## Proteins in mouse macrophages co-infected with Cryptococcus neoformans and Klebsiella pneumoniae (rows 1–365 of 5849)

Mouse macrophages were co-infected in culture with the encapsulated yeast Cryptococcus neoformans and the Gram-negative bacterium Klebsiella pneumoniae, two opportunistic pathogens of the lung in immunocompromised people. Whole-cell lysates hold both host and microbial proteins and were searched against mouse, fungal and bacterial databases. The list combines several ratios of microbes to macrophages.

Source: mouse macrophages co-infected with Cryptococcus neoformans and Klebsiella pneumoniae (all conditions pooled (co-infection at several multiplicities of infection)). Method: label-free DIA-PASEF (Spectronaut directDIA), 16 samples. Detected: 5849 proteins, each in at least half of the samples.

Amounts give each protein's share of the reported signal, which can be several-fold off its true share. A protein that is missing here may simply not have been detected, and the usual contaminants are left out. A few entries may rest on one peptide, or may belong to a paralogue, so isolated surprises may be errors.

- H4c1 Histone H4  41000 ppm
- H2bc26/H2bu2 Histone H2B type 3-B  34000 ppm
- Actb Actin, cytoplasmic 1  16000 ppm
- Eef1a1 Elongation factor 1-alpha 1  16000 ppm
- Pkm Pyruvate kinase PKM  15000 ppm
- Gapdh Glyceraldehyde-3-phosphate dehydrogenase  13000 ppm
- H1-3 Histone H1.3  12000 ppm
- Hsp90ab1 Heat shock protein HSP 90-beta  12000 ppm
- H2bc7/H2bc14/H2bc3/… Histone H2B type 1-F/J/L  11000 ppm
- Cfl1 Cofilin-1  9900 ppm
- Eno1 Alpha-enolase  9800 ppm
- Ncl Nucleolin  9600 ppm
- Ldha L-lactate dehydrogenase A chain  8900 ppm
- Ppia Peptidyl-prolyl cis-trans isomerase A  8500 ppm
- Prdx1 Peroxiredoxin-1  7900 ppm
- Hsp90aa1 Heat shock protein HSP 90-alpha  7500 ppm
- Hspa8 Heat shock cognate 71 kDa protein  6200 ppm
- Atp5f1a ATP synthase F(1) complex subunit alpha, mitochondrial  6100 ppm
- Vim Vimentin  6000 ppm
- Eef2 Elongation factor 2  6000 ppm
- Rpl27a Large ribosomal subunit protein uL15  5600 ppm
- Hspa1b/Hspa1a Heat shock 70 kDa protein 1B  5500 ppm
- Hspd1 60 kDa heat shock protein, mitochondrial  5400 ppm
- Ptma Prothymosin alpha  5400 ppm
- Mif Macrophage migration inhibitory factor  5400 ppm
- Ran GTP-binding nuclear protein Ran  5200 ppm
- Pfn1 Profilin-1  5100 ppm
- Mdh2 Malate dehydrogenase, mitochondrial  4900 ppm
- Rpl6 Large ribosomal subunit protein eL6  4800 ppm
- Rps25 Small ribosomal subunit protein eS25  4700 ppm
- H1-5 Histone H1.5  4600 ppm
- Eif4a1 Eukaryotic initiation factor 4A-I  4600 ppm
- H2ac4/H2ac6/H2ac7/… Histone H2A type 1-B  4500 ppm
- Rps16 Small ribosomal subunit protein uS9  4500 ppm
- Aldoa Fructose-bisphosphate aldolase A  4300 ppm
- Tuba1a Tubulin alpha-1A chain  4300 ppm
- H1-4 Histone H1.4  4200 ppm
- Lcp1 Plastin-2  4200 ppm
- Rps6 Small ribosomal subunit protein eS6  4200 ppm
- Rack1 Small ribosomal subunit protein RACK1  4200 ppm
- Rps2 Small ribosomal subunit protein uS5  4100 ppm
- Rpl23a Large ribosomal subunit protein uL23  3900 ppm
- Tubb4b Tubulin beta-4B chain  3500 ppm
- Pdia3 Protein disulfide-isomerase A3  3500 ppm
- Atp5f1b ATP synthase F(1) complex catalytic subunit beta, mitochondrial  3500 ppm
- Rpsa Small ribosomal subunit protein uS2  3500 ppm
- Tpi1 Triosephosphate isomerase  3400 ppm
- Hspa5 Endoplasmic reticulum chaperone BiP  3300 ppm
- Hspe1 10 kDa heat shock protein, mitochondrial  3200 ppm
- Fabp5 Fatty acid-binding protein 5  3200 ppm
- Rplp0 Large ribosomal subunit protein uL10  3100 ppm
- Rps8 Small ribosomal subunit protein eS8  3100 ppm
- Hsp90b1 Endoplasmin  3000 ppm
- SSA1 Transcriptional coregulator SSA1 from Cryptococcus neoformans  3000 ppm
- Pcbp1 Poly(rC)-binding protein 1  3000 ppm
- Psap Prosaposin  3000 ppm
- Hspa9 Stress-70 protein, mitochondrial  3000 ppm
- Hnrnpa2b1 Heterogeneous nuclear ribonucleoproteins A2/B1  2900 ppm
- Rpl7 Large ribosomal subunit protein uL30  2900 ppm
- Rpl4 Large ribosomal subunit protein uL4  2900 ppm
- Rpl27 Large ribosomal subunit protein eL27  2800 ppm
- Rplp2 Large ribosomal subunit protein P2  2700 ppm
- Rps3 Small ribosomal subunit protein uS3  2700 ppm
- Rpl11 Large ribosomal subunit protein uL5  2600 ppm
- Phgdh D-3-phosphoglycerate dehydrogenase  2600 ppm
- Txn Thioredoxin  2500 ppm
- Rps19 Small ribosomal subunit protein eS19  2500 ppm
- Rpl13a Large ribosomal subunit protein uL13  2500 ppm
- Pabpc1 Polyadenylate-binding protein 1  2500 ppm
- Rps18 Small ribosomal subunit protein uS13  2400 ppm
- Rpl13 Large ribosomal subunit protein eL13  2300 ppm
- Prdx6 Peroxiredoxin-6  2300 ppm
- Shmt2 Serine hydroxymethyltransferase, mitochondrial  2300 ppm
- Rpl26 Large ribosomal subunit protein uL24  2300 ppm
- Lgals3 Galectin-3  2300 ppm
- Slc25a5 ADP/ATP translocase 2  2300 ppm
- Rpl22 Large ribosomal subunit protein eL22  2200 ppm
- Hspa2 Heat shock-related 70 kDa protein 2  2200 ppm
- Rpl7a Large ribosomal subunit protein eL8  2200 ppm
- Vdac2 Non-selective voltage-gated ion channel VDAC2  2100 ppm
- Tagln2 Transgelin-2  2100 ppm
- Srm Spermidine synthase  2000 ppm
- Acta2/Actg2 Actin, aortic smooth muscle  2000 ppm
- Tubb5 Tubulin beta-5 chain  2000 ppm
- CNF02280 ATP synthase subunit alpha from Cryptococcus neoformans  2000 ppm
- Pcbp2 Poly(rC)-binding protein 2  2000 ppm
- Rpl30 Large ribosomal subunit protein eL30  2000 ppm
- Hnrnpab Heterogeneous nuclear ribonucleoprotein A/B  1900 ppm
- Rps7 Small ribosomal subunit protein eS7  1900 ppm
- Pgk1 Phosphoglycerate kinase 1  1800 ppm
- Ddx17 Probable ATP-dependent RNA helicase DDX17  1800 ppm
- Ddx5 Probable ATP-dependent RNA helicase DDX5  1800 ppm
- Mdh1 Malate dehydrogenase, cytoplasmic  1800 ppm
- Psat1 Phosphoserine aminotransferase  1700 ppm
- Fau Ubiquitin-like FUBI-ribosomal protein eS30 fusion protein  1700 ppm
- Aldh2 Aldehyde dehydrogenase, mitochondrial  1700 ppm
- Arhgdia Rho GDP-dissociation inhibitor 1  1700 ppm
- Rps21 Small ribosomal subunit protein eS21  1700 ppm
- Ctsd Cathepsin D  1700 ppm
- H3c2 Histone H3.2  1700 ppm
- Capg Macrophage-capping protein  1700 ppm
- Rpl35 Large ribosomal subunit protein uL29  1700 ppm
- Ywhaz 14-3-3 protein zeta/delta  1600 ppm
- Pa2g4 Proliferation-associated protein 2G4  1600 ppm
- Rpl18 Large ribosomal subunit protein eL18  1600 ppm
- Cct6a T-complex protein 1 subunit zeta  1600 ppm
- Eef1g Elongation factor 1-gamma  1600 ppm
- Cct8 T-complex protein 1 subunit theta  1600 ppm
- Ahcy Adenosylhomocysteinase  1600 ppm
- Atic Bifunctional purine biosynthesis protein ATIC  1600 ppm
- Eef1d Elongation factor 1-delta  1600 ppm
- Hnrnpu Heterogeneous nuclear ribonucleoprotein U  1600 ppm
- Rps27a Ubiquitin-ribosomal protein eS31 fusion protein  1500 ppm
- Rab7a Ras-related protein Rab-7a  1500 ppm
- Hnrnpk Heterogeneous nuclear ribonucleoprotein K  1500 ppm
- Anxa5 Annexin A5  1500 ppm
- Cstb Cystatin-B  1400 ppm
- Rpl38 Large ribosomal subunit protein eL38  1400 ppm
- Set Protein SET  1400 ppm
- Coro1a Coronin-1A  1300 ppm
- Lmna Prelamin-A/C  1300 ppm
- Ywhab 14-3-3 protein beta/alpha  1300 ppm
- Srsf3 Serine/arginine-rich splicing factor 3  1300 ppm
- Tcp1 T-complex protein 1 subunit alpha  1300 ppm
- Arpc2 Actin-related protein 2/3 complex subunit 2  1300 ppm
- Erp29 Endoplasmic reticulum resident protein 29  1200 ppm
- Nme2 Nucleoside diphosphate kinase B  1200 ppm
- Phb1 Prohibitin 1  1200 ppm
- Rac1 Ras-related C3 botulinum toxin substrate 1  1200 ppm
- Tkt Transketolase  1200 ppm
- Rps13 Small ribosomal subunit protein uS15  1200 ppm
- Lrrc59 Leucine-rich repeat-containing protein 59  1200 ppm
- St13 Hsc70-interacting protein  1200 ppm
- Hnrnpc Heterogeneous nuclear ribonucleoproteins C1/C2  1200 ppm
- Blvra Biliverdin reductase A  1200 ppm
- Uap1l1 UDP-N-acetylhexosamine pyrophosphorylase-like protein 1  1200 ppm
- Slc25a3 Solute carrier family 25 member 3  1200 ppm
- Pgd 6-phosphogluconate dehydrogenase, decarboxylating  1200 ppm
- Cs Citrate synthase, mitochondrial  1200 ppm
- Hic2 Hypermethylated in cancer 2 protein  1200 ppm
- Cct7 T-complex protein 1 subunit eta  1200 ppm
- Srsf6 Serine/arginine-rich splicing factor 6  1100 ppm
- Vcp Transitional endoplasmic reticulum ATPase  1100 ppm
- CNE02890 GTP-binding nuclear protein from Cryptococcus neoformans  1100 ppm
- Calr Calreticulin  1100 ppm
- Rdx Radixin  1100 ppm
- P4hb Protein disulfide-isomerase  1100 ppm
- Rpl14 Large ribosomal subunit protein eL14  1100 ppm
- Rpl31 Large ribosomal subunit protein eL31  1100 ppm
- Rps11 Small ribosomal subunit protein uS17  1100 ppm
- Ube2d3/Ube2d2 Ubiquitin-conjugating enzyme E2 D3  1100 ppm
- Fbll1 RNA 2'-O-methyltransferase FBLL1  1000 ppm
- Pgam1 Phosphoglycerate mutase 1  1000 ppm
- Rpl36 Large ribosomal subunit protein eL36  1000 ppm
- Psma7 Proteasome subunit alpha type-7  1000 ppm
- Rhoa Transforming protein RhoA  1000 ppm
- Rpl9 Large ribosomal subunit protein uL6  1000 ppm
- Tuba4a Tubulin alpha-4A chain  1000 ppm
- Arpc4 Actin-related protein 2/3 complex subunit 4  1000 ppm
- Rpl24 Large ribosomal subunit protein eL24  1000 ppm
- Ddx39b Spliceosome RNA helicase Ddx39b  990 ppm
- Cd68 Macrosialin  990 ppm
- Atp5po ATP synthase peripheral stalk subunit OSCP, mitochondrial  990 ppm
- Sumo2/Sumo3 Small ubiquitin-related modifier 2  980 ppm
- Got2 Aspartate aminotransferase, mitochondrial  980 ppm
- Rps12 Small ribosomal subunit protein eS12  980 ppm
- Prdx2 Peroxiredoxin-2  980 ppm
- Mrps17 Small ribosomal subunit protein uS17m  960 ppm
- Cltc Clathrin heavy chain 1  960 ppm
- Sh3bgrl3 SH3 domain-binding glutamic acid-rich-like protein 3  950 ppm
- Arpc5 Actin-related protein 2/3 complex subunit 5  950 ppm
- Rpl3 Large ribosomal subunit protein uL3  940 ppm
- Snu13 NHP2-like protein 1  940 ppm
- Cct3 T-complex protein 1 subunit gamma  930 ppm
- Nme1 Nucleoside diphosphate kinase A  930 ppm
- Rps10 Small ribosomal subunit protein eS10  920 ppm
- Snd1 Staphylococcal nuclease domain-containing protein 1  920 ppm
- Rpl15 Large ribosomal subunit protein eL15  920 ppm
- Fbl rRNA 2'-O-methyltransferase fibrillarin  910 ppm
- Ddx21 Nucleolar RNA helicase 2  910 ppm
- Gdi2 Rab GDP dissociation inhibitor beta  910 ppm
- Aprt Adenine phosphoribosyltransferase  900 ppm
- Cndp2 Cytosolic non-specific dipeptidase  890 ppm
- Myl6 Myosin light polypeptide 6  890 ppm
- Actr3 Actin-related protein 3  890 ppm
- Ckb Creatine kinase B-type  880 ppm
- Hspa4 Heat shock 70 kDa protein 4  880 ppm
- Rars1 Arginine--tRNA ligase, cytoplasmic  880 ppm
- Rnh1 Ribonuclease inhibitor  880 ppm
- Wdr1 WD repeat-containing protein 1  870 ppm
- Srsf1 Serine/arginine-rich splicing factor 1  860 ppm
- Rps4x Small ribosomal subunit protein eS4  860 ppm
- Anxa2 Annexin A2  860 ppm
- Gnb2 Guanine nucleotide-binding protein G(I)/G(S)/G(T) subunit beta-2  840 ppm
- Idh1 Isocitrate dehydrogenase [NADP] cytoplasmic  830 ppm
- Rps15a Small ribosomal subunit protein uS8  830 ppm
- Rpl17 Large ribosomal subunit protein uL22  830 ppm
- Tubb2a Tubulin beta-2A chain  820 ppm
- Ctsb Cathepsin B  800 ppm
- Mybbp1a Myb-binding protein 1A  800 ppm
- Rpl12 Large ribosomal subunit protein uL11  790 ppm
- Hnrnpa1 Heterogeneous nuclear ribonucleoprotein A1  790 ppm
- Hint1 Adenosine 5'-monophosphoramidase HINT1  790 ppm
- Ruvbl1 RuvB-like 1  780 ppm
- Psma6 Proteasome subunit alpha type-6  780 ppm
- Hnrnpm Heterogeneous nuclear ribonucleoprotein M  770 ppm
- Eno3 Beta-enolase  770 ppm
- Aco2 Aconitate hydratase, mitochondrial  770 ppm
- Stip1 Stress-induced-phosphoprotein 1  770 ppm
- Rab11b Ras-related protein Rab-11B  760 ppm
- Ywhag 14-3-3 protein gamma  760 ppm
- Rnpepl1 Aminopeptidase RNPEPL1  760 ppm
- Fasn Fatty acid synthase  760 ppm
- Arpc1b Actin-related protein 2/3 complex subunit 1B  760 ppm
- Rpl18a Large ribosomal subunit protein eL20  750 ppm
- Atp1a1 Sodium/potassium-transporting ATPase subunit alpha-1  750 ppm
- Pebp1 Phosphatidylethanolamine-binding protein 1  740 ppm
- Cap1 Adenylyl cyclase-associated protein 1  740 ppm
- Esd S-formylglutathione hydrolase  740 ppm
- Flna Filamin-A  730 ppm
- CNL05520 GTP-binding protein ypt1 from Cryptococcus neoformans  730 ppm
- Akr1a1 Aldo-keto reductase family 1 member A1  720 ppm
- Rps14 Small ribosomal subunit protein uS11  720 ppm
- Adss2 Adenylosuccinate synthetase isozyme 2  720 ppm
- Canx Calnexin  720 ppm
- Stmn1 Stathmin  710 ppm
- Rps5 Small ribosomal subunit protein uS7  710 ppm
- Apex1 DNA repair nuclease/redox regulator APEX1  710 ppm
- Rap1a Ras-related protein Rap-1A  710 ppm
- Oat Ornithine aminotransferase, mitochondrial  710 ppm
- Rplp1 Large ribosomal subunit protein P1  710 ppm
- Hnrnpl Heterogeneous nuclear ribonucleoprotein L  700 ppm
- Sars1 Serine--tRNA ligase, cytoplasmic  700 ppm
- Glud1 Glutamate dehydrogenase 1, mitochondrial  700 ppm
- Ruvbl2 RuvB-like 2  700 ppm
- Dhx9 ATP-dependent RNA helicase A  700 ppm
- Rps23 Small ribosomal subunit protein uS12  690 ppm
- Atp5f1c ATP synthase F(1) complex subunit gamma, mitochondrial  690 ppm
- Eif3c Eukaryotic translation initiation factor 3 subunit C  690 ppm
- Hnrnph1 Heterogeneous nuclear ribonucleoprotein H  690 ppm
- Ctss Cathepsin S  670 ppm
- Gsto1 Glutathione S-transferase omega-1  660 ppm
- Anp32b Acidic leucine-rich nuclear phosphoprotein 32 family member B  660 ppm
- Rpl10a Large ribosomal subunit protein uL1  660 ppm
- Tardbp TAR DNA-binding protein 43  660 ppm
- Dars1 Aspartate--tRNA ligase, cytoplasmic  650 ppm
- Ywhae 14-3-3 protein epsilon  650 ppm
- Rcc2 Protein RCC2  650 ppm
- Mthfd1l Monofunctional C1-tetrahydrofolate synthase, mitochondrial  650 ppm
- Ssb Lupus La protein homolog  650 ppm
- Snx2 Sorting nexin-2  630 ppm
- Lmnb1 Lamin-B1  630 ppm
- Snrpd3 Small nuclear ribonucleoprotein Sm D3  620 ppm
- Calm1/Calm2/Calm3 Calmodulin-1  620 ppm
- Iars1 Isoleucine--tRNA ligase, cytoplasmic  620 ppm
- Tpm3 Tropomyosin alpha-3 chain  620 ppm
- Vdac1 Non-selective voltage-gated ion channel VDAC1  620 ppm
- Nudt9 ADP-ribose pyrophosphatase, mitochondrial  610 ppm
- Tln1 Talin-1  610 ppm
- Ddx3x ATP-dependent RNA helicase DDX3X  610 ppm
- CND06220 Elongation factor 2 from Cryptococcus neoformans  610 ppm
- Cmpk1 UMP-CMP kinase  600 ppm
- Pak2 Serine/threonine-protein kinase PAK 2  590 ppm
- Fkbp4 Peptidyl-prolyl cis-trans isomerase FKBP4  580 ppm
- Srsf7 Serine/arginine-rich splicing factor 7  580 ppm
- Capza2 F-actin-capping protein subunit alpha-2  580 ppm
- Pgls 6-phosphogluconolactonase  580 ppm
- Got1 Aspartate aminotransferase, cytoplasmic  580 ppm
- Uqcrc1 Cytochrome b-c1 complex subunit 1, mitochondrial  580 ppm
- Eif4a3 Eukaryotic initiation factor 4A-III  580 ppm
- Rpl5 Large ribosomal subunit protein uL18  570 ppm
- KPN_04210 LACI-type transcriptional regulator from Klebsiella pneumoniae  570 ppm
- Nap1l1 Nucleosome assembly protein 1-like 1  560 ppm
- Asns Asparagine synthetase [glutamine-hydrolyzing]  560 ppm
- Rps3a Small ribosomal subunit protein eS1  560 ppm
- Vps35 Vacuolar protein sorting-associated protein 35  550 ppm
- Prpf19 Pre-mRNA-processing factor 19  550 ppm
- Kpnb1 Importin subunit beta-1  550 ppm
- Parp1 Poly [ADP-ribose] polymerase 1  550 ppm
- G3bp1 Ras GTPase-activating protein-binding protein 1  550 ppm
- Gnai2 Guanine nucleotide-binding protein G(i) subunit alpha-2  550 ppm
- Ddost Dolichyl-diphosphooligosaccharide--protein glycosyltransferase 48 kDa subunit  550 ppm
- Atp1a3 Sodium/potassium-transporting ATPase subunit alpha-3  540 ppm
- Ptpn6 Tyrosine-protein phosphatase non-receptor type 6  540 ppm
- Rpl35a Large ribosomal subunit protein eL33  540 ppm
- Ptbp1 Polypyrimidine tract-binding protein 1  540 ppm
- Eif5a Eukaryotic translation initiation factor 5A-1  540 ppm
- Isyna1 Inositol-3-phosphate synthase 1  540 ppm
- Sfpq Splicing factor, proline- and glutamine-rich  540 ppm
- Rps9 Small ribosomal subunit protein uS4  540 ppm
- Etf1 Eukaryotic peptide chain release factor subunit 1  540 ppm
- Gpi Glucose-6-phosphate isomerase  540 ppm
- Iqgap1 Ras GTPase-activating-like protein IQGAP1  530 ppm
- Rpl23 Large ribosomal subunit protein uL14  530 ppm
- Eif3b Eukaryotic translation initiation factor 3 subunit B  530 ppm
- Paics Bifunctional phosphoribosylaminoimidazole carboxylase/phosphoribosylaminoimidazole succinocarboxamide synthetase  530 ppm
- Nudc Nuclear migration protein nudC  530 ppm
- Clic1 Chloride intracellular channel protein 1  530 ppm
- Psmc2 26S proteasome regulatory subunit 7  520 ppm
- U2af2 Splicing factor U2AF 65 kDa subunit  520 ppm
- Cacybp Calcyclin-binding protein  520 ppm
- Nolc1 Nucleolar and coiled-body phosphoprotein 1  520 ppm
- Psme1 Proteasome activator complex subunit 1  520 ppm
- Syncrip Heterogeneous nuclear ribonucleoprotein Q  510 ppm
- Tufm Elongation factor Tu, mitochondrial  510 ppm
- Ncf2 Neutrophil cytosol factor 2  510 ppm
- Mbnl1 Muscleblind-like protein 1  510 ppm
- Pdia6 Protein disulfide-isomerase A6  510 ppm
- Vat1 Synaptic vesicle membrane protein VAT-1 homolog  510 ppm
- Actn1 Alpha-actinin-1  510 ppm
- Nudt5 ADP-sugar pyrophosphatase  500 ppm
- Phb2 Prohibitin-2  500 ppm
- Hnrnpd Heterogeneous nuclear ribonucleoprotein D0  500 ppm
- Sarnp SAP domain-containing ribonucleoprotein  500 ppm
- Snx5 Sorting nexin-5  490 ppm
- G6pdx Glucose-6-phosphate 1-dehydrogenase X  490 ppm
- Anxa4 Annexin A4  490 ppm
- Hprt1 Hypoxanthine-guanine phosphoribosyltransferase  490 ppm
- Eif4h Eukaryotic translation initiation factor 4H  490 ppm
- Cct2 T-complex protein 1 subunit beta  490 ppm
- Snx1 Sorting nexin-1  480 ppm
- Actr2 Actin-related protein 2  480 ppm
- Hars1 Histidine--tRNA ligase, cytoplasmic  480 ppm
- Trap1 Heat shock protein 75 kDa, mitochondrial  480 ppm
- Ppa1 Inorganic pyrophosphatase  480 ppm
- Rbmxl1 RNA binding motif protein, X-linked-like-1  470 ppm
- Ctsz Cathepsin Z  470 ppm
- Capzb F-actin-capping protein subunit beta  470 ppm
- Ftl1 Ferritin light chain 1  470 ppm
- Rps20 Small ribosomal subunit protein uS10  460 ppm
- Gatm Glycine amidinotransferase, mitochondrial  460 ppm
- Nars1 Asparagine--tRNA ligase, cytoplasmic  460 ppm
- Ddb1 DNA damage-binding protein 1  460 ppm
- Serbp1 SERPINE1 mRNA-binding protein 1  460 ppm
- Slc3a2 Amino acid transporter heavy chain SLC3A2  460 ppm
- Psmb6 Proteasome subunit beta type-6  460 ppm
- Dhx15 ATP-dependent RNA helicase DHX15  450 ppm
- Dut Deoxyuridine 5'-triphosphate nucleotidohydrolase  450 ppm
- Dstn Destrin  450 ppm
- Myh9 Myosin-9  450 ppm
- Fkbp1a Peptidyl-prolyl cis-trans isomerase FKBP1A  450 ppm
- Psmb4 Proteasome subunit beta type-4  450 ppm
- Galk1 Galactokinase  450 ppm
- Dpysl2 Dihydropyrimidinase-related protein 2  450 ppm
- Raly RNA-binding protein Raly  440 ppm
- Fabp4 Fatty acid-binding protein, adipocyte  440 ppm
- Actg1 Actin, cytoplasmic 2  440 ppm
- Prps2 Ribose-phosphate pyrophosphokinase 2  440 ppm
- Ranbp1 Ran-specific GTPase-activating protein  440 ppm
- Atp6v0d1 V-type proton ATPase subunit d 1  440 ppm
- Etfa Electron transfer flavoprotein subunit alpha, mitochondrial  440 ppm
- CNA01210 Expressed protein from Cryptococcus neoformans  440 ppm
- Gstm1 Glutathione S-transferase Mu 1  440 ppm
- CNB02220 Nucleolar protein 2 from Cryptococcus neoformans  430 ppm
- Mycbp2 E3 ubiquitin-protein ligase MYCBP2  430 ppm
- Zyg11b Protein zyg-11 homolog B  430 ppm
- Khsrp Far upstream element-binding protein 2  430 ppm
- Eif2s3x Eukaryotic translation initiation factor 2 subunit 3, X-linked  430 ppm
- Rab1a Ras-related protein Rab-1A  430 ppm
- Tmpo Lamina-associated polypeptide 2, isoforms alpha/zeta  430 ppm
- Tfrc Transferrin receptor protein 1  430 ppm
- Anp32a Acidic leucine-rich nuclear phosphoprotein 32 family member A  420 ppm
- Impdh2 Inosine-5'-monophosphate dehydrogenase 2  420 ppm
- Rnpep Aminopeptidase B  420 ppm
- Etfb Electron transfer flavoprotein subunit beta  420 ppm

The most abundant proteins are host histones, glycolytic enzymes such as pyruvate kinase, GAPDH and enolase, chaperones and ribosomal proteins. Plastin-2 and macrophage migration inhibitory factor ranking high fit leukocyte identity. Pathogen proteins make up only a small part of the identifications and rank low, as expected when host cells dominate the lysate.